Protein changes in human MDA-MB-231 breast cancer cells after USP9X inhibition with WEHI-092

MDA-MB-231 breast cancer cells were exposed to 10 µM WEHI-092 or DMSO for 24 h. WEHI-092 is a piperazine-based inhibitor of the deubiquitinase USP9X that binds a site in the enzyme's Fingers subdomain. Blocking USP9X is expected to let ubiquitinated substrates be degraded by the proteasome, and in several cell lines it arrests cells in metaphase of mitosis.

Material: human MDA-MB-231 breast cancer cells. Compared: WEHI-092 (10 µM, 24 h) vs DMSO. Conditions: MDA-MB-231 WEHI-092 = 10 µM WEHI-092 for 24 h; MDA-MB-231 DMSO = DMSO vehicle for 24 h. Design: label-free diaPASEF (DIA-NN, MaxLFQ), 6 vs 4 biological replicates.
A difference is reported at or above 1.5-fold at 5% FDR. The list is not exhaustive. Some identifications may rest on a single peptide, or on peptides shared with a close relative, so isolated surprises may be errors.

Of 7188 proteins tested, 17 were higher and 58 lower in “MDA-MB-231 WEHI-092” than in “MDA-MB-231 DMSO”.

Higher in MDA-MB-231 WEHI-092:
KISS1 – Metastasis-suppressor KiSS-1  2.1x
AHR – Aryl hydrocarbon receptor  2x
DPCD – Protein DPCD  1.9x
FBXO45 – F-box/SPRY domain-containing protein 1  1.9x
CYP51A1 – Lanosterol 14-alpha demethylase  1.9x
ING1 – Inhibitor of growth protein 1  1.9x
SLC31A1 – High affinity copper uptake protein 1  1.8x
UBE2E2 – Ubiquitin-conjugating enzyme E2 E2  1.7x
TAF3 – Transcription initiation factor TFIID subunit 3  1.7x
RTN2 – Reticulon-2  1.6x
UBE2J1 – Ubiquitin-conjugating enzyme E2 J1  1.6x
PACC1 – Proton-activated chloride channel  1.6x
FYTTD1 – UAP56-interacting factor  1.6x
ATP8B1 – Phospholipid-transporting ATPase IC  1.6x
ANKRD1 – Ankyrin repeat domain-containing protein 1  1.6x
CD274 – Programmed cell death 1 ligand 1  1.5x
NFAT5 – Nuclear factor of activated T-cells 5  1.5x

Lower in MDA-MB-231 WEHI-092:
SHISA2 – Protein shisa-2 homolog  3.3x
KIAA0586 – Protein TALPID3  2.4x
CSF1 – Macrophage colony-stimulating factor 1  2.2x
CEP55 – Centrosomal protein of 55 kDa  2.2x
SHROOM1 – Protein Shroom1  2.1x
TOR4A – Torsin-4A  2.1x
NGFR – Tumor necrosis factor receptor superfamily member 16  2.1x
MKRN2 – E3 ubiquitin-protein ligase makorin-2  2x
ZNF330 – Zinc finger protein 330  2x
COPRS – Coordinator of PRMT5 and differentiation stimulator  2x
SYDE1 – Rho GTPase-activating protein SYDE1  1.9x
ADGRG1 – Adhesion G-protein coupled receptor G1  1.9x
TYMS – Thymidylate synthase  1.9x
HMOX1 – Heme oxygenase 1  1.8x
FAIM – Fas apoptotic inhibitory molecule 1  1.7x
MLPH – Melanophilin  1.7x
HEXIM2 – Protein HEXIM2  1.7x
DNAJB2 – DnaJ homolog subfamily B member 2  1.7x
THBS1 – Thrombospondin-1  1.7x
TAGLN – Transgelin  1.7x
EVI2A – Protein EVI2A  1.7x
MAP2K6 – Dual specificity mitogen-activated protein kinase kinase 6  1.7x
EPC1 – Enhancer of polycomb homolog 1  1.7x
LYSMD2 – LysM and putative peptidoglycan-binding domain-containing protein 2  1.7x
SUFU – Suppressor of fused homolog  1.6x
PHF19 – PHD finger protein 19  1.6x
CEP78 – Centrosomal protein of 78 kDa  1.6x
TCF25 – Ribosome quality control complex subunit TCF25  1.6x
ENTR1 – Endosome-associated-trafficking regulator 1  1.6x
SSH1 – Protein phosphatase Slingshot homolog 1  1.6x
SPAG7 – Sperm-associated antigen 7  1.6x
AFAP1L2 – Actin filament-associated protein 1-like 2  1.6x
TAX1BP3 – Tax1-binding protein 3  1.6x
YJU2 – Splicing factor YJU2  1.6x
F2RL1 – Proteinase-activated receptor 2  1.6x
SHB – SH2 domain-containing adapter protein B  1.6x
CRTC1 – CREB-regulated transcription coactivator 1  1.6x
GAS2L1 – GAS2-like protein 1  1.6x
TRPT1 – tRNA 2'-phosphotransferase 1  1.6x
PDCL3 – Phosducin-like protein 3  1.6x
SPINT2 – Kunitz-type protease inhibitor 2  1.6x
CDK2AP1 – Cyclin-dependent kinase 2-associated protein 1  1.6x
MIEN1 – Migration and invasion enhancer 1  1.6x
SH2D4A – SH2 domain-containing protein 4A  1.6x
CIAO2B – Cytosolic iron-sulfur assembly component 2B  1.6x
RAD51 – DNA repair protein RAD51 homolog 1  1.6x
NHEJ1 – Non-homologous end-joining factor 1  1.5x
ZNF706 – Zinc finger protein 706  1.5x
UBAC1 – Ubiquitin-associated domain-containing protein 1  1.5x
CHMP3 – Charged multivesicular body protein 3  1.5x
HECTD1 – E3 ubiquitin-protein ligase HECTD1  1.5x
MAPRE2 – Microtubule-associated protein RP/EB family member 2  1.5x
STEAP3 – Metalloreductase STEAP3  1.5x
IFT74 – Intraflagellar transport protein 74 homolog  1.5x
HVCN1 – Voltage-gated hydrogen channel 1  1.5x
TGFB1I1 – Transforming growth factor beta-1-induced transcript 1 protein  1.5x
ADI1 – Acireductone dioxygenase  1.5x
L1CAM – Neural cell adhesion molecule L1  1.5x

Among the decreases are the centrosomal proteins CEP55, CEP78 and TALPID3 (KIAA0586), the E3 ligase MKRN2, and the ESCRT-III protein CHMP3. Thymidylate synthase is also lower. The increases are modest and include the aryl hydrocarbon receptor, KISS1 and PD-L1 (CD274).